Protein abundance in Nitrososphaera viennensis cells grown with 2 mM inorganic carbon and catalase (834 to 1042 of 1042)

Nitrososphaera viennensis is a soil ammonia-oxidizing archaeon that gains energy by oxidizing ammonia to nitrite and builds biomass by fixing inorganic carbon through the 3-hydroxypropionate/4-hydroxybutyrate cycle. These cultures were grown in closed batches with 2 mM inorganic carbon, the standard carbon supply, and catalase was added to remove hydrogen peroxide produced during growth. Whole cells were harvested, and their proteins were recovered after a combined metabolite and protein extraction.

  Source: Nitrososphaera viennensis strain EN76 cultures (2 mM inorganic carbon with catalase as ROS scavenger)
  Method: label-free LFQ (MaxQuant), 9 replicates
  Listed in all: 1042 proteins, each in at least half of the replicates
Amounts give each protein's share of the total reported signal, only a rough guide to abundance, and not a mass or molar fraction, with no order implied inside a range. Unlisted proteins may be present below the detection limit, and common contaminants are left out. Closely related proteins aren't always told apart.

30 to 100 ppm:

| Symbol | Protein name |
| --- | --- |
| acyP | Acylphosphatase |
| cbiD | Cobalt-precorrin-5B C(1)-methyltransferase |
| cbiG | Cobalamin biosynthesis protein |
| cdc48-1 | AAA family ATPase, CDC48 subfamily |
| cdc6-3 | ORC1-type DNA replication protein |
| coxA1 | Heme-copper oxidase subunit I |
| etfA | Putative electron transfer flavoprotein, subunit alpha |
| flpA | Fibrillarin-like rRNA/tRNA 2-O-methyltransferase |
| folE | GTP cyclohydrolase 1 |
| gatA | Glutamyl-tRNA(Gln) amidotransferase subunit A |
| gds2 | Geranylgeranyl pyrophosphate synthase |
| hemA | Glutamyl-tRNA reductase |
| hflX | GTPase HflX |
| hisC | Histidinol-phosphate aminotransferase |
| ilvB | Acetolactate synthase |
| mngA | Mannosyl-3-phosphoglycerate synthase |
| nnrD | ADP-dependent (S)-NAD(P)H-hydrate dehydratase |
| nudF | Putative NUDIX hydrolase |
| NVIE_000190 | Putative adenylate/guanylate cyclase |
| NVIE_000350 | Uncharacterized protein |
| NVIE_000380 | Uncharacterized protein |
| NVIE_000610 | DUF309 domain-containing protein |
| NVIE_001700 | Uncharacterized protein |
| NVIE_002000 | Roadblock/LAMTOR2 domain-containing protein |
| NVIE_002030 | Uncharacterized protein |
| NVIE_002390 | Putative uracil DNA glycosylase superfamily protein |
| NVIE_002600 | Putative blue (Type1) copper domain-containing protein |
| NVIE_002820 | CopG family transcriptional regulator |
| NVIE_003970 | SnoaL-like domain-containing protein |
| NVIE_004240 | Pyridoxamine 5-phosphate oxidase-related FMN-binding protein |
| NVIE_005910 | Uncharacterized protein |
| NVIE_005930 | TPR repeat protein |
| NVIE_006550 | Uncharacterized protein |
| NVIE_006680 | Uncharacterized protein |
| NVIE_006800 | Nucleotidyl-transferase |
| NVIE_006810 | Putative glucosamine-1-phosphate N-acetyltransferase |
| NVIE_006870 | Putative AAA+ ATPase associated with various cellular activities |
| NVIE_007590 | UDP-N-acetyl-D-mannosamine dehydrogenase |
| NVIE_007640 | Putative oxidoreductase domain protein |
| NVIE_007720 | Putative methyltransferase type 11 |
| NVIE_007870 | Uncharacterized protein |
| NVIE_008260 | Uncharacterized protein |
| NVIE_009090 | Uncharacterized protein |
| NVIE_009730 | Putative 3-isopropylmalate dehydratase |
| NVIE_010180 | MoaD/ThiS family protein |
| NVIE_010190 | Putative THUMP domain protein |
| NVIE_010510 | Spermatogenesis-associated protein 20-like TRX domain-containing protein |
| NVIE_010540 | Putative pyridoxamine 5-phosphate oxidase, FMN-binding |
| NVIE_010710 | DUF190 domain-containing protein |
| NVIE_010760 | Thioredoxin domain-containing protein |
| NVIE_011700 | Putative digeranylgeranylglycerophospholipid reductase |
| NVIE_012040 | Uncharacterized protein |
| NVIE_012520 | Phosphatase of the haloacid dehalogenase (HAD)-like hydrolase family |
| NVIE_013770 | Nickel pincer cofactor biosynthesis protein LarC |
| NVIE_013790 | Transcriptional regulator |
| NVIE_013960 | Putative UPF0142 protein |
| NVIE_014010 | Putative metal dependent phosphohydrolase with HD domain |
| NVIE_014260 | Uncharacterized protein |
| NVIE_016300 | GCN5-related N-acetyltransferase |
| NVIE_016560 | Uncharacterized protein |
| NVIE_016590 | Uncharacterized protein |
| NVIE_016870 | Putative agmatinase |
| NVIE_017560 | Putative ribosomal-protein-alanine acetyltransferase |
| NVIE_018080 | Uncharacterized protein |
| NVIE_018290 | Putative PUA domain protein |
| NVIE_018400 | Alpha/beta hydrolase fold protein |
| NVIE_018580 | Putative PpiC-type peptidyl-prolyl cis-trans isomerase |
| NVIE_020440 | Putative adenylate cyclase (Modular protein) |
| NVIE_020650 | Putative transcriptional regulator, AsnC family |
| NVIE_020830 | Putative enzyme |
| NVIE_021170 | Putative NADP oxidoreductase, coenzyme F420-dependent |
| NVIE_021230 | Putative O-methyltransferase |
| NVIE_021380 | Uncharacterized protein |
| NVIE_021530 | Neurotransmitter-gated ion-channel transmembrane domain-containing protein |
| NVIE_021670 | Mannose-6-phosphate isomerase |
| NVIE_021980 | Putative proline dehydrogenase |
| NVIE_021990 | Putative transcriptional regulator, MarR family |
| NVIE_022400 | Uncharacterized protein |
| NVIE_022690 | Uncharacterized protein |
| NVIE_022780 | Uncharacterized protein |
| NVIE_022860 | NFACT RNA-binding domain-containing protein |
| NVIE_023080 | CARDB domain-containing protein |
| NVIE_023210 | Uncharacterized protein |
| NVIE_023730 | O-methyltransferase, family 2 |
| NVIE_024410 | DNA-binding protein |
| NVIE_024660 | Putative glyoxalase/bleomycin resistance domain protein |
| NVIE_025820 | NTP pyrophosphohydrolase |
| NVIE_025930 | Putative 4a-hydroxytetrahydrobiopterin dehydratase |
| NVIE_026070 | ADP-ribose pyrophosphatase (Modular protein) |
| NVIE_026460 | Putative methyltransferase |
| NVIE_026640 | Uncharacterized protein |
| NVIE_027230 | Putative transcriptional regulator |
| NVIE_027360 | DUF59 domain-containing protein |
| NVIE_027750 | Uroporphyrinogen-III C-methyltransferase |
| NVIE_027950 | Small zinc finger protein HVO-2753-like zinc-binding pocket domain-containing protein |
| NVIE_028040 | Putative phosphosulfolactate synthase |
| NVIE_028100 | Uncharacterized protein |
| NVIE_028380 | Uncharacterized protein |
| NVIE_028510 | Uncharacterized protein |
| NVIE_029000 | Modification methylase |
| NVIE_029140 | Putative cyclase |
| NVIE_029210 | Zinc finger C2H2 domain-containing protein |
| NVIE_029230 | Putative transcriptional regulator, ArsR family |
| NVIE_0426 | Uncharacterized protein |
| NVIE_0702 | Uncharacterized protein |
| NVIE_0889 | Putative 5-formyltetrahydrofolate cyclo-ligase |
| NVIE_1908 | Putative (P)ppGpp synthetase I, SpoT/RelA |
| NVIE_2290 | Putative NADPH-dependent FMN reductase |
| purD | Phosphoribosylamine--glycine ligase |
| pyrF | Orotidine 5-phosphate decarboxylase |
| rfcL | Replication factor C large subunit |
| thiD | Putative phosphomethylpyrimidine kinase |
| thrB | Homoserine kinase |
| trpA | Tryptophan synthase alpha chain |
| trpG | Anthranilate synthase component II |
| tyrS | Tyrosine--tRNA ligase |
| ubiX | Flavin prenyltransferase UbiX |
| vapC | Ribonuclease VapC |

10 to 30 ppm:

| Gene | Protein name |
| --- | --- |
| argF | Ornithine carbamoyltransferase |
| aroC | Chorismate synthase |
| cca | CCA-adding enzyme |
| cdc48-3 | Cell division cycle protein 48 |
| dusP | Dual specificity protein phosphatase |
| glmM | Phosphoglucosamine mutase |
| hemL2 | Glutamate-1-semialdehyde 2,1-aminomutase |
| hisD | Histidinol dehydrogenase |
| hjc | Putative Holliday junction resolvase |
| mscS | Putative mechanosensitive ion channel MscS |
| nrdZ | Vitamin B12-dependent ribonucleotide reductase |
| nth | Endonuclease III |
| NVIE_000480 | Putative cyclase/dehydrase |
| NVIE_000620 | Uncharacterized protein |
| NVIE_001140 | HEAT repeat domain-containing protein |
| NVIE_001420 | Probable ribosome biogenesis protein NVIE_001420 |
| NVIE_002070 | Uncharacterized protein |
| NVIE_002960 | Putative Mov34/MPN/PAD-1 family protein |
| NVIE_003670 | Small GTP-binding protein |
| NVIE_004470 | Putative glyoxalase/bleomycin resistance protein/dioxygenase |
| NVIE_004520 | Putative glycosyltransferase |
| NVIE_004800 | GCN5-related N-acetyltransferase |
| NVIE_004820 | Uncharacterized protein |
| NVIE_005180 | Putative transcriptional regulator, ArsR family |
| NVIE_005580 | Putative CheY-like signal transduction response regulator, receiver domain |
| NVIE_005600 | Putative quinoprotein glucose/ sorbosone dehydrogenase |
| NVIE_005990 | YncE family protein |
| NVIE_006220 | DUF2171 domain-containing protein |
| NVIE_006270 | HEPN domain-containing protein |
| NVIE_007290 | YokE-like PH domain-containing protein |
| NVIE_007540 | Radical SAM domain protein |
| NVIE_007800 | Putative secreted metalloprotease |
| NVIE_008000 | DUF1326 domain-containing protein |
| NVIE_008450 | Cyclophilin TM1367-like domain-containing protein |
| NVIE_008490 | Putative transcriptional regulator, ArsR family |
| NVIE_008910 | UDP-N-acetylglucosamine 2-epimerase |
| NVIE_009160 | Helicase domain protein |
| NVIE_010200 | Putative Sua5/YciO/YrdC/YwlC family protein |
| NVIE_010580 | Endoribonuclease L-PSP |
| NVIE_011520 | ArnR1-like winged helix-turn-helix domain-containing protein |
| NVIE_011900 | Putative pantothenate synthetase |
| NVIE_012340 | PAC2 family protein |
| NVIE_012550 | Uncharacterized protein |
| NVIE_012940 | Superfamily II helicase |
| NVIE_013070 | Uncharacterized protein |
| NVIE_013930 | Putative 1-(5-phosphoribosyl)-5-amino-4-imidazole-carboxylate (AIR) carboxylase |
| NVIE_014190 | Putative threonyl/alanyl tRNA ligase second additional domain protein |
| NVIE_014330 | Uncharacterized protein |
| NVIE_014480 | Putative glyoxalase/bleomycin resistance domain protein |
| NVIE_014500 | ArnR1-like winged helix-turn-helix domain-containing protein |
| NVIE_014600 | Putative phosphohydrolase, DHH superfamily |
| NVIE_015250 | Putative signal transduction histidine kinase, with PAS, phosphoacceptor and ATP binding domain |
| NVIE_015570 | Phosphatase of the haloacid dehalogenase (HAD)-like hydrolase family |
| NVIE_016700 | Putative UDP-3-O-acylglucosamine N-acyltransferase |
| NVIE_016730 | Uncharacterized protein |
| NVIE_016890 | Uncharacterized protein |
| NVIE_017270 | PfkB family carbohydrate kinase |
| NVIE_017390 | DUF424 domain-containing protein |
| NVIE_017700 | Putative von Willebrand factor type A domain protein |
| NVIE_018120 | Thaumarchaeal output domain-containing protein |
| NVIE_018250 | Uncharacterized protein |
| NVIE_018410 | Putative GCN5-related N-acetyltransferase |
| NVIE_018570 | Uncharacterized protein |
| NVIE_019760 | Transcriptional regulator, AsnC family |
| NVIE_020190 | Rieske 2Fe-2S iron-sulfur domain protein |
| NVIE_021290 | Putative PilT protein domain-containing protein |
| NVIE_021720 | Putative Sulfotransferase domain protein |
| NVIE_022660 | Uncharacterized protein |
| NVIE_022740 | Putative transcriptional regulator, ArsR family |
| NVIE_022880 | Mut7-C RNAse domain-containing protein |
| NVIE_023660 | Uncharacterized protein |
| NVIE_024490 | DNA alkylation repair enzyme |
| NVIE_025350 | Uncharacterized protein |
| NVIE_026260 | Isochorismatase hydrolase |
| NVIE_026350 | Putative membrane associated signal transduction histidine kinase, with PAS fold, HAMP linker, phosphoacceptor, ATP binding domain |
| NVIE_027860 | Putative CRISPR-associated exonuclease, Cas4 family |
| NVIE_027970 | ABC-1 domain-containing protein |
| NVIE_028020 | PEFG-CTERM sorting domain-containing protein |
| NVIE_028260 | Oxidoreductase, aldo/keto reductase family |
| NVIE_028840 | Rieske (2Fe-2S) domain protein |
| NVIE_028890 | Uncharacterized protein |
| NVIE_1383 | GRAM domain-containing protein |
| NVIE_1886 | HEPN domain-containing protein |
| pepF | Oligoendopeptidase, pepF/M3 family |
| queE | 7-carboxy-7-deazaguanine synthase |
| ths3 | Archaeal thermosome |
| trpC | Indole-3-glycerol-phosphate synthase |
| xpf | Putative DNA repair nuclease XPF |

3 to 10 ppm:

| Gene | Protein name |
| --- | --- |
| NVIE_009150 | Putative Type II restriction-modification system methylase subunit, N6 adenine-specific DNA methyltransferase |
| NVIE_017060 | Uncharacterized protein |
| NVIE_021750 | Putative xylanase/chitin deacetylase |